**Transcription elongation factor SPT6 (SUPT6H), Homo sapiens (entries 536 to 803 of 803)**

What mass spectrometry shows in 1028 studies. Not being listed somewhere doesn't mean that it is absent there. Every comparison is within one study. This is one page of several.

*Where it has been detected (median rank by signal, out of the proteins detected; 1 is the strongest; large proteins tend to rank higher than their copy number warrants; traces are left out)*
limbal epithelial stem cells; no. 2300 of 4100 (1 study)
kidney tubules; no. 2600 of 5000 (1 study)
liver spheroids; no. 2800 of 5900 (1 study)
SCC-25 cells; no. 2100 of 3300 (1 study)
endothelial cells; no. 2400 of 4300 (1 study)
hepatocytes; no. 2700 of 5200 (2 studies, 2400 to 2900)
exocrine pancreas parenchyma; no. 2800 of 5900 (1 study)
articular chondrocytes; no. 3100 of 7200 (1 study)
C3A cells; no. 2200 of 3400 (1 study)
brainstem organoids; no. 2000 of 3000 (1 study)
SK-N-SH cells (Homo sapiens with West Nile virus); no. 2100 of 3200 (1 study)
SK-N-BE(2)-C cells; no. 2600 of 4700 (1 study)
brain endothelial cells; no. 3400 of 8500 (1 study)
ABC-1 cells; no. 2200 of 3300 (1 study)
skull; no. 2700 of 5100 (1 study)
JHOC-5 cells; no. 3100 of 6900 (2 studies, 3000 to 3300)
OVSAHO cells; no. 2700 of 5000 (1 study)
coronary artery endothelial cells; no. 2600 of 4800 (2 studies, 2100 to 3200)
LGG275 astrocytoma cells; no. 2800 of 5300 (1 study)
ES-2 cells; no. 2600 of 4800 (1 study)
H1975 cells; no. 2100 of 3000 (1 study)
teratoma; no. 2200 of 3400 (1 study)
adipose-derived stem cells; no. 2100 of 3100 (1 study)
cardiac organoids; no. 2700 of 5000 (2 studies, 1900 to 3500)
kidney endothelial cells; no. 3500 of 8500 (1 study)
BxPC-3 cells; no. 2200 of 3400 (2 studies, 2200 to 2300)
lung endothelial cells; no. 3600 of 8500 (1 study)
BeWo b30 cells; no. 2500 of 4000 (1 study)
differentiated neurons; no. 2200 of 3200 (1 study)
telencephalic organoids; no. 3000 of 5900 (1 study)
low-grade serous ovarian carcinoma cell lines; no. 2900 of 5500 (1 study)
A375R cells; no. 2900 of 5600 (1 study)
keratinocytes; no. 2500 of 4100 (4 studies, 1800 to 3400)
hepatic stellate cells; no. 3100 of 6400 (1 study)
induced hepatocytes; no. 3000 of 5900 (1 study)
ACHN cells; no. 2300 of 3400 (1 study)
IMR-90 cells; no. 3400 of 7500 (1 study)
white matter; no. 3300 of 6900 (1 study)
cardiac endothelial cells; no. 3600 of 8400 (1 study)
LPS141 cells; no. 3200 of 6600 (1 study)
DAOY cells; no. 3000 of 5900 (2 studies, 2700 to 3300)
ECRF24 cells; no. 2300 of 3300 (1 study)
Huh7 xenograft tumor (Homo sapiens with Mus musculus); no. 2600 of 4400 (1 study)
iPSC-derived macrophages; no. 3400 of 7200 (2 studies, 3300 to 3500)
iPSC-derived dopaminergic neurons; no. 3700 of 8800 (1 study)
CuFi-5 cells; no. 2400 of 3700 (1 study)
colon goblet cells; no. 3300 of 6800 (1 study)
liver endothelial cells; no. 3700 of 8400 (1 study)
prostate cancer organoids; no. 3400 of 7100 (1 study)
patient-derived glioblastoma cells; no. 2600 of 4100 (1 study)
meibomian gland carcinoma cells; no. 2500 of 3800 (1 study)
dental pulp stem cells; no. 2700 of 4400 (1 study)
KURAMOCHI cells; no. 2900 of 5100 (1 study)
craniopharyngioma; no. 3000 of 5300 (1 study)
brain; no. 3100 of 5700 (2 studies, 3000 to 3300)
ileum; no. 2500 of 3500 (1 study)
pheochromocytoma cells; no. 2500 of 3600 (1 study)
colorectal adenoma; no. 3000 of 5200 (2 studies, 2600 to 3400)
SK-MEL-2 cells; no. 3400 of 6600 (1 study)
differentiated neural progenitor cells; no. 3200 of 5900 (1 study)
colon mucosa; no. 3000 of 4900 (1 study)
blood outgrowth endothelial cells; no. 3900 of 8300 (1 study)
liver metastasis; no. 3600 of 7000 (1 study)
cholangiocytes; no. 3700 of 7500 (1 study)
intestinal epithelial cell monolayers; no. 3200 of 5500 (1 study)
skin organoid epidermis; no. 3600 of 7100 (1 study)
bronchial epithelial cells (Homo sapiens with Severe acute respiratory syndrome coronavirus 2); no. 3200 of 5400 (1 study)
bronchial epithelial cells (Homo sapiens with Severe acute respiratory syndrome-related coronavirus); no. 3200 of 5400 (1 study)
bronchial epithelial cells; no. 3200 of 5500 (1 study)
ovarian carcinoma; no. 2900 of 4400 (1 study)
lung tumor; no. 3600 of 6600 (3 studies, 1700 to 4800)
synovial fibroblasts; no. 3400 of 6000 (1 study)
colon; no. 3000 of 4400 (3 studies, 2400 to 3500)
bronchoalveolar lavage fluid; no. 3100 of 4600 (1 study)
skin fibroblasts; no. 3000 of 4400 (5 studies, 1300 to 4700)
CaOV3 cells; no. 3200 of 5000 (1 study)
blastocyst; no. 3500 of 5800 (1 study)
brain organoids (Homo sapiens with Oropouche virus); no. 3300 of 5200 (1 study)
enteroids; no. 3700 of 6300 (1 study)
microglia; no. 4000 of 7200 (1 study)
kidney; no. 3800 of 6400 (1 study)
prefrontal cortex; no. 4400 of 8500 (1 study)
umbilical vein endothelial cells; no. 3700 of 5900 (3 studies, 2700 to 3800)
intestinal organoid monolayers (Homo sapiens with microbial community); no. 4000 of 6300 (1 study)
jejunal enteroids; no. 4300 of 6700 (1 study)
bone marrow mesenchymal stromal cells; no. 4000 of 5800 (1 study)
2-cell embryo; no. 4100 of 6100 (1 study)
jejunal mucosa; no. 4400 of 6400 (1 study)

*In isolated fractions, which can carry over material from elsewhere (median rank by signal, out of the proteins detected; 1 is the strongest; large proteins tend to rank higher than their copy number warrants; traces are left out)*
HL-60 cells, nucleus; no. 58 of 1300 (1 study)
fibroblasts, nucleus; no. 170 of 6600 (1 study)
fibroblasts, nucleus (Homo sapiens with Murine respirovirus); no. 170 of 6600 (1 study)
Huh7 cells, nucleus; no. 160 of 4200 (1 study)
HEK293 cells, chromatin; no. 200 of 4500 (1 study)
MDA-MB-231 cells, mitochondria; no. 150 of 2100 (1 study)
T47D cells, mitochondria; no. 160 of 2100 (1 study)
Huh7 cells, cytoplasm; no. 270 of 5700 (1 study)
HEK293T cells, FUS droplets; no. 200 of 2400 (1 study)
RPE1 cells, chromatin; no. 280 of 4600 (1 study)
HAP1 cells, nucleus; no. 260 of 2400 (1 study)
HEK293F cells, nucleus; no. 420 of 5100 (1 study)
HEK293T cells, gel filtration complex fractions; no. 280 of 1500 (1 study)
MDA-MB-231 cells, sheddome supernatant; no. 330 of 2100 (1 study)
HNSCC cell lines, culture medium; no. 400 of 3000 (1 study)
MCF-7 cells, extracellular vesicles; no. 330 of 2000 (1 study)
U2OS cells, chromatin; no. 450 of 3600 (2 studies, 310 to 580)
K562 cells, NP-40-soluble fraction; no. 580 of 5400 (1 study)
HCT116 cells, nucleus; no. 480 of 3500 (2 studies, 200 to 760)
HEK293 cells, Sarkosyl-soluble fraction; no. 470 of 3300 (1 study)
KBM-7 cells, chromatin; no. 480 of 3200 (1 study)
MCF-12F cells, mitochondria; no. 400 of 2100 (1 study)
fibroblasts, cytosol (Homo sapiens with Murine respirovirus); no. 720 of 5900 (1 study)
colorectal cancer cell lines, culture medium; no. 600 of 4100 (1 study)
fibroblasts, cytosol; no. 760 of 6100 (1 study)
Jurkat cells, nucleus; no. 430 of 1900 (1 study)
cancer-associated fibroblasts, culture medium; no. 640 of 4100 (1 study)
HEK293 cells, cytosol; no. 590 of 3500 (1 study)
pancreatic cancer cell lines, culture medium; no. 640 of 4100 (1 study)
lung cancer cell lines, culture medium; no. 640 of 4100 (1 study)
foreskin fibroblasts, nucleus; no. 850 of 4500 (1 study)
HBEC34-KT cells, culture medium; no. 960 of 5000 (1 study)
HEK293 cells, nucleoplasm; no. 840 of 3400 (1 study)
HEK293 cells, soluble fraction; no. 960 of 4300 (1 study)
fibroblasts, organelles; no. 1200 of 6700 (1 study)
naive pluripotent stem cells, chromatin; no. 1200 of 5600 (1 study)
rhabdomyosarcoma cells, membranes; no. 1000 of 4500 (1 study)
U2OS cells, microtubule-enriched residue; no. 840 of 2800 (1 study)
HEK293T cells, microsomes; no. 1400 of 6400 (1 study)
fibroblasts, organelles (Homo sapiens with Murine respirovirus); no. 1400 of 6700 (1 study)
HEK293F cells, cytoplasm; no. 1600 of 5700 (1 study)
IMR-90 cells, insoluble fraction; no. 2200 of 7300 (1 study)

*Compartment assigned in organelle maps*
nucleus; NCI-H1568 cells, NCI-H1975 cells, U2OS cells, liver, HEK293 cells, SGBS adipocytes, THP-1 cells, iNeurons, HCT116 cells

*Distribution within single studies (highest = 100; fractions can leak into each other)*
SK-BR-3 cells 100, HCC1187 cells 68, HCC1954 cells 68, HCC1937 cells 68, down to HCC70 cells 57
THP-1 cells 100, SET-2 cells 77, SIG-M5 cells 73, OCI-AML3 cells 72, down to HL-60 cells 48
SK-MEL-3 cells 100, SK-MEL-1 cells 62, G-361 cells 54, RPMI-7951 cells 46, down to SH-4 cells 43
2102Ep cells 100, embryonic stem cells 46, foreskin fibroblasts 9
induced pluripotent stem cells 100, iPSC-derived endothelial cells 34, HUVEC 30
PLC/PRF/5 cells 100, HuH-6 cells 61, Huh7 cells 47, Hep3B cells 41, down to SNU-387 cells 17
Jurkat cells 100, NCI-H1975 cells 85, MCF7 cells 81, LPS141 cells 77, down to SK-MEL-2 cells 44
SW1990 cells 100, Panc 10.05 cells 84, PANC-1 cells 68, HPAC cells 64, down to AsPC-1 cells 42
PLC/PRF/5 cells 100, Huh-6 cells 61, Huh7 cells 47, PH5CM-LTb1 cells 41, down to SNU-387 cells 17
NIH:OVCAR-3 cells 100, IGROV1 cells 78, A2780 cells 77, OVSAHO cells 54, down to JHOC-5 cells 38
fractions of neural stem cells: nucleus 100, whole 42, cytosol 24
fractions of HEK293T cells: whole 100, microsomes 65, REEP5-positive ER membrane vesicles 56
fractions of HEK293T cells: whole 100, microsomes 56, SEC61b-positive ER membrane vesicles 45
fractions of MDA-MB-231 cells: large extracellular vesicles 100, small extracellular vesicles 63, blebbisomes 27, motile vesicles 20

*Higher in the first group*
colon tissue from colorectal cancer patients; colorectal cancer tumor vs adjacent normal tissue: 1.5x (n=45)
human EW-22 Ewing sarcoma cells with doxycycline-inducible EWSR1-FLI1 shRNA; doxycycline-induced EWSR1-FLI1 knockdown vs untreated: 1.6x (n=3)
human EW-7 Ewing sarcoma cells with doxycycline-inducible EWSR1-FLI1 shRNA; doxycycline-induced EWSR1-FLI1 knockdown vs untreated: 2.5x (n=3)
human HAP1 cells; IFNα2a vs untreated, in USP18 knockout: 1.6x (n=3)
human HFF-1 foreskin fibroblasts; HCMV infection (48 h) vs mock, in wild-type cells: 1.7x (n=4)
human HFF-1 foreskin fibroblasts; HCMV infection (72 h) vs mock, in wild-type cells: 2.1x (n=4)
human HFF-1 foreskin fibroblasts; HCMV infection (72 h) vs mock, in ZAP knockout cells: 1.9x (n=4)
human induced pluripotent stem cells 201B7 vs human dermal fibroblasts HDF1388 in culture; iPSC 201B7 vs parental dermal fibroblasts: 1.9x (n=3)
human K029A melanoma cells; pitavastatin plus GGPP vs pitavastatin alone, in BRAF-inhibitor resistant cells: 1.3x (n=3)
liver tissue from patients with hepatocellular carcinoma; hepatocellular carcinoma tumor vs adjacent non-tumor tissue: 3.4x (n=124)
formalin-fixed paraffin-embedded liver tissue from patients with hepatocellular carcinoma; lymphocyte-rich hepatocellular carcinoma vs adjacent normal tissue: 2.6x (n=13)
early-stage non-small cell lung cancer tumours; large cell neuroendocrine carcinoma vs adenocarcinoma: 1.4x (n=10)
human MDA-MB-231 breast cancer cells vs human MCF-10A breast epithelial cells; MDA-MB-231 triple-negative breast cancer cells vs non-tumorigenic MCF-10A cells: 6.9x (n=9)
human MDA-MB-435 cells; CPYPP (10 µM, 24 h) vs untreated: 2.3x (n=2)
human MHH-ES-1 Ewing sarcoma cells with doxycycline-inducible EWSR1-FLI1 shRNA; doxycycline-induced EWSR1-FLI1 knockdown vs untreated: 1.5x (n=3)
human PaTu-8988T pancreatic cancer cells; 5 uM brequinar (24 h) vs DMSO: 1.4x (n=3)
human RD-ES Ewing sarcoma cells with doxycycline-inducible EWSR1-FLI1 shRNA; doxycycline-induced EWSR1-FLI1 knockdown vs untreated: 1.7x (n=3)
human induced pluripotent stem cell-derived retinal pigment epithelium monolayers; 12 h after enzymatic dissociation vs undissociated monolayer: 1.4x (n=3)
full-thickness skin biopsies from leg wounds of healthy older adults; 2 days after wounding vs 1 day after wounding: 1.4x (n=14)
culture supernatant of human THP-1 cells; TNF plus cycloheximide (24 h) vs before treatment: 4.9x (n=4)
chromatin fraction of human U2OS cells; H2O2 (20 min) vs untreated: 1.7x (n=4)

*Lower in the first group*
human BT-12 atypical teratoid/rhabdoid tumor cells; KIF3A knockdown vs control siRNA: 1.6x (n=4)
human CHLA-25 Ewing sarcoma cells with doxycycline-inducible EWSR1-ERG shRNA; doxycycline-induced EWSR1-ERG knockdown vs untreated: 1.5x (n=3)
10-week cortical organoids differentiated from human induced pluripotent stem cells vs human induced pluripotent stem cells (UCLiOO017-A-1 line); cortical organoids (IDMA medium) vs undifferentiated iPSCs: 3.6x (n=3)
10-week cortical organoids differentiated from human induced pluripotent stem cells vs human induced pluripotent stem cells (UCLiOO017-A-1 line); cortical organoids (BrainPhys medium) vs undifferentiated iPSCs: 20x (n=3)
human neocortex-derived neuroepithelial stem cell cultures; 90 days of differentiation vs undifferentiated stem cells: 1.7x (n=3)
conditioned medium of human DiFi colorectal cancer cells; 3D bioreactor vs 2D plate culture, exomeres: quantified only in Exomere 2D (n=3)
conditioned medium of human DiFi colorectal cancer cells; 3D bioreactor vs 2D plate culture, supermeres: quantified only in Supermere 2D (n=3)
human HCT116 cells with dTAG-tagged Symplekin; dTAG ligand treatment vs untreated: 1.6x (n=4)
human HCT116 colorectal cancer cells; CSC-enriched spheroids in serum-free 3D culture vs adherent parental cells in serum-containing medium: 1.9x (n=3)
human HT-1080 fibrosarcoma cells; miR-940 overexpression vs control pre-miR transfection: 5.2x (n=4)
human hTERT RPE-1 retinal pigment epithelial cells; ionizing radiation-induced senescence vs proliferating cells: 2.2x (n=4)
human imBMEP-A immortalized bone marrow erythroid progenitor cells; day 7 vs day 0 of differentiation: 7x (n=8)
NP-40-insoluble fraction of human IMR90 lung fibroblasts; replicative senescent vs proliferative: 1.6x (n=4)
induced hepatocytes differentiated from human iPSCs in culture vs human induced pluripotent stem cells; induced hepatocytes vs iPSCs, both control: 1.5x (n=5)
human hiPSC-derived Ngn2-induced neurons vs human hiPSCs; Ngn2-induced neurons (18 days) vs hiPSCs: 2x (n=2)
human iPSC-derived NGN2-induced glial-free excitatory neurons (igNeurons) differentiated from iPSCs; 9 days of differentiation vs undifferentiated iPSCs: 4.6x (n=3)
human iPSC-derived NGN2-induced glial-free excitatory neurons (igNeurons) differentiated from iPSCs; day 40 neurons vs undifferentiated iPSCs: 16x (n=3)
human iPSC-derived cells carrying doxycycline-inducible NGN2, cultured feeder-free; day 7 of neuronal induction vs undifferentiated iPSCs: 2x (n=3)
human iPSC-derived cells carrying doxycycline-inducible NGN2, cultured feeder-free; day 14 of neuronal induction vs undifferentiated iPSCs: 2x (n=3)
human iPSC-derived cardiomyocytes; day 60 vs day 5 of maturation, wild type: 3.4x (n=3)
human iPSC-derived cardiomyocytes; day 60 vs day 5 of maturation, cTnC D65A mutant: 6.1x (n=3)
human iPSC-derived endothelial cells vs human induced pluripotent stem cells; iPSC-derived endothelial cells (day 21) vs undifferentiated iPSCs: 2.7x (n=3)
human induced pluripotent stem cells differentiated into keratinocytes in culture; day 17 of differentiation vs day 0: 1.7x (n=5)
human KOLF2.1J iPSCs differentiated into neurons in culture; day 10 of neuronal differentiation vs undifferentiated iPSCs: 2.1x (n=5)
human KOLF2.1J iPSCs differentiated into neurons in culture; day 14 of neuronal differentiation vs undifferentiated iPSCs: 2.5x (n=5)
human KOLF2.1J iPSCs differentiated into neurons in culture; day 21 of neuronal differentiation vs undifferentiated iPSCs: 3.2x (n=5)
human KOLF2.1J iPSCs differentiated into neurons in culture; day 28 of neuronal differentiation vs undifferentiated iPSCs: 3.5x (n=5)
human Ff-I01 iPSCs differentiated into hepatocyte-like cells in 2D culture; day 13 of differentiation vs day 0 iPSCs: 1.3x (n=3)
human Ff-I01 iPSCs differentiated into hepatocyte-like cells in 2D culture; day 17 of differentiation vs day 0 iPSCs: 1.5x (n=2)
human Ff-I01 iPSCs differentiated into hepatocyte-like cells in 2D culture; day 21 of differentiation vs day 0 iPSCs: 1.9x (n=3)
human LNCaP cells; compound T (48 h) vs DMSO: 1.8x (n=3)
human LUHMES cells differentiated towards neurons in culture; day 15 of differentiation vs day 0, wild type: 1.5x (n=3)
monocyte-derived myeloid cells from healthy human blood donors vs monocytes from healthy human blood donors; M2 macrophages vs monocytes: 1.8x (n=3)
human MCF7 breast cancer cells; STARD7 shRNA knockdown vs control shRNA: 1.9x (n=3)
human MDA-MB-231 breast cancer cells; palbociclib (7 days) vs DMSO, in serum-containing medium: 1.8x (n=2)
human MDA-MB-231 breast cancer cells; palbociclib (7 days) vs DMSO, serum-free medium for the last 24 h: 1.6x (n=3)
human MO3.13 oligodendroglial cell line; PMA vs untreated: 1.5x (n=3)
primary human myotubes differentiated in culture from skeletal muscle myoblasts in serum-free medium; IGF1 supplementation vs none, day 3 of differentiation: 2.4x (n=4)
primary human myotubes differentiated in culture from skeletal muscle myoblasts in serum-free medium; IGF1 supplementation vs none, day 5 of differentiation: 2.5x (n=4)
primary human myotubes differentiated in culture from skeletal muscle myoblasts in serum-free medium; IGF1 supplementation vs none, day 7 of differentiation: 2.9x (n=4)
primary human myotubes differentiated in culture from skeletal muscle myoblasts in serum-free medium; IGF1 supplementation vs none, day 8 of differentiation: 3.3x (n=4); this study has 4 more such comparisons
human ReNcell neural stem cells differentiated into neurons; day 3 vs day 0 of neuronal induction, 2D culture: 1.5x (n=2)
human ReNcell neural stem cells differentiated into neurons; day 8 vs day 0 of neuronal induction, 2D culture: 1.9x (n=2)
human ReNcell neural stem cells differentiated into neurons; day 18 vs day 0 of neuronal induction, 2D culture: 2x (n=2)
human ReNcell neural stem cells differentiated into neurons; day 18 vs day 0 of neuronal induction, 3D culture: 1.5x (n=2)
human SH-SY5Y neuroblastoma cells; FT671 vs DMSO, undifferentiated: 1.8x (n=3)
human SH-SY5Y neuroblastoma cells; retinoic acid then retinoic acid plus TPA in 10% FBS for 6 days vs undifferentiated: 1.6x (n=3)
human SH-SY5Y neuroblastoma cells; retinoic acid then retinoic acid plus TPA in 3% FBS for 6 days vs undifferentiated: 1.6x (n=3)
human SH-SY5Y neuroblastoma cells; differentiation for 10 days vs undifferentiated, wild type: 1.6x (n=3)
human WERI-RB1 retinoblastoma cells; etoposide-resistant WERI-ETOR vs parental WERI-RB1: 1.5x (n=5)

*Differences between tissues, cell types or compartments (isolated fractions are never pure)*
Homo sapiens; embryonal carcinoma cells vs foreskin fibroblasts: 9.5x higher (n=3)
Homo sapiens; primary adipocytes vs stromal vascular fraction: 2.3x lower (n=7)
archival FFPE triple-negative breast cancer tissue, laser-microdissected cellular neighborhoods; immune-enriched vs tumor-enriched cellular neighborhood: 1.8x lower (n=4)
Homo sapiens CD4+ T cells; nucleus vs cytosol, resting cells: 7.8x higher (n=3)
Homo sapiens cultured cells; nucleus vs cytoplasm in mock-infected cells: 9.4x higher (n=4)
conditioned medium of human DiFi colorectal cancer cells; exomeres vs extracellular vesicle pellet, 2D culture: quantified only in Exomere 2D (n=3)
conditioned medium of human DiFi colorectal cancer cells; supermeres vs extracellular vesicle pellet, 2D culture: quantified only in Supermere 2D (n=3)
Homo sapiens; fibroblasts vs iPSCs: 1.4x lower (n=3)
Homo sapiens; foreskin fibroblasts vs H9 embryonic stem cells: 1.4x lower (n=3)
Homo sapiens; foreskin fibroblasts vs HS980 embryonic stem cells: 1.3x lower (n=3)
Homo sapiens foreskin fibroblasts; nuclear vs cytoplasmic fraction, mock-infected: 8.7x higher (n=3)
Homo sapiens HEK293F cells; nuclear fraction vs cytoplasmic fraction: 6.1x higher (n=4)
human HEK293T cells expressing cleavable epitope-tagged REEP5; microsomes vs cell lysate: 1.6x lower (n=3)
human HEK293T cells expressing cleavable epitope-tagged SEC61b; microsomes vs cell lysate: 1.9x lower (n=3)
Homo sapiens; HLE cells vs PH5CH hepatocytes: 1.5x lower (n=3)
Homo sapiens; HUVECs vs iPSCs: 3.1x lower (n=3)
Homo sapiens iPSC-derived cortical neurons; neurites vs somata, wild-type ZNF804A: 1.9x lower (n=5)
extracellular vesicles from conditioned medium of human Jurkat cells; 100,000 g pellet vs 10,000 g pellet: 1.7x lower (n=3)
Homo sapiens; KURAMOCHI vs NIHOVCAR3 cells: 2.1x lower (n=6)
Homo sapiens; low-density vs normal-density neutrophils, both from G-CSF-treated donors: 5.2x higher (n=6)
extracellular vesicles from human MDA-MB-231 breast cancer cells; MoVes vs small EVs: 3.1x lower (n=3)
human neural stem cells; nucleus vs whole cell input: 2.4x higher (n=4)
human neural stem cells; nucleus vs cytosol: 4.2x higher (n=4)
Homo sapiens; SCC-25 cells vs HSC-6 cells: 1.6x lower (n=3)

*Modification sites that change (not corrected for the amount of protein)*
K29 acetylation (Q7KZ85): human HAP1 cells; MS-275 (3 µM, 6 h) vs untreated: 1.3x higher (n=3)
K29 acetylation (Q7KZ85): human HAP1 cells; MS-275 (3 µM, 24 h) vs untreated: 1.3x higher (n=3)
K29 acetylation (Q7KZ85): human HAP1 cells; HDAC3 knockout with catalytically inactive HDAC3 vs wild type: 1.4x higher (n=3)
S1360 phosphorylation (Q7KZ85): human DLD-1 cells; 10% serum (10 min) vs untreated: 7.7x lower (n=4)
S1525 phosphorylation (Q7KZ85): human SU-DHL-4 cells; additional 10% serum (10 min) vs untreated: 4.4x higher (n=4)
S1535 phosphorylation (Q7KZ85): human A549-ACE2 cells; SARS-CoV-2 infection (24 h) vs mock: 1.7x lower (n=3)
S1535 phosphorylation (Q7KZ85): human HCT116 cells; Salmonella infection (30 min) vs uninfected: 2.2x lower (n=3)
S1535 phosphorylation (Q7KZ85): human HCT116 cells; Salmonella infection for 2 h vs 30 min: 2x higher (n=3)
S1535 phosphorylation (Q7KZ85): human retinal pigment epithelial cells; USP7 inhibitor (4 h) vs untreated: 1.5x lower (n=2)
S179 phosphorylation (Q7KZ85): human SH-SY5Y neuroblastoma cells, serum-starved for 4 h; insulin (10 nM, 15 min) vs unstimulated: 1.6x higher (n=5)
S91 phosphorylation (Q7KZ85): human NCI-H358 lung cancer cells; MRTX1257 (24 h) vs DMSO: 1.9x lower (n=4)
S91 phosphorylation (Q7KZ85): human PANC-1 pancreatic carcinoma cells; vvDD-IL2 vaccinia virus infection vs mock: 1.3x higher (n=4)
T1523 phosphorylation (Q7KZ85): human A549 cells; HBSS starvation (1 h) vs fed DMEM: 1.8x lower (n=6)
T1523 phosphorylation (Q7KZ85): human PANC-1 pancreatic carcinoma cells; vvDD-IL2 vaccinia virus infection vs mock: 1.4x lower (n=4)
T1530 phosphorylation (Q7KZ85): human A549 cells; HBSS starvation (1 h) vs fed DMEM: 1.6x lower (n=6)
T1532 phosphorylation (Q7KZ85): human HCT116 cells; Salmonella infection (30 min) vs uninfected: 2.3x lower (n=3)
T1532 phosphorylation (Q7KZ85): human HCT116 cells; Salmonella infection for 2 h vs 30 min: 2.1x higher (n=3)
T1532 phosphorylation (Q7KZ85): human PANC-1 pancreatic carcinoma cells; vvDD-IL2 vaccinia virus infection vs mock: 1.5x lower (n=4)
T1532 and/or S1535 phosphorylation (Q7KZ85): human OVCAR5 ovarian cancer cells; cisplatin for 24 h vs untreated, V5 control cells: quantified only in V5 cisplatin 24h (n=4)
T1539 phosphorylation (Q7KZ85): human 59M ovarian cancer cells; CT45 siRNA vs control siRNA, carboplatin: 1.7x higher (n=4)
T1539 phosphorylation (Q7KZ85): human cardiac myocytes (HCM) in culture; 10% serum (10 min) vs untreated: 1.7x lower (n=4)
T1539 phosphorylation (Q7KZ85): human HCT116 cells; Salmonella infection (30 min) vs uninfected: 2.4x lower (n=3)
T1539 phosphorylation (Q7KZ85): human WM239a melanoma cells stably expressing BRAF V600E; trametinib (1 µM, 2 h) vs DMSO: 3.3x lower (n=4)
T1539 phosphorylation (Q7KZ85): human WTC11 induced pluripotent stem cells in pluripotency medium; hypertonic shock for 5 min vs untreated control: 14x lower (n=4)
T329 phosphorylation (Q7KZ85): human DLD-1 cells; 10% serum (10 min) vs untreated: 26x higher (n=4)
T619 phosphorylation (Q7KZ85): human MIA PaCa-2 pancreatic cancer cells; MRTX1257 (24 h) vs DMSO: 1.3x lower (n=4)
T619 phosphorylation (Q7KZ85): human PANC-1 pancreatic carcinoma cells; vvDD-IL2 vaccinia virus infection vs mock: 1.3x lower (n=4)
T835 phosphorylation (Q7KZ85): human BT-474 cells; 10% serum (10 min) vs untreated: 6.4x higher (n=4)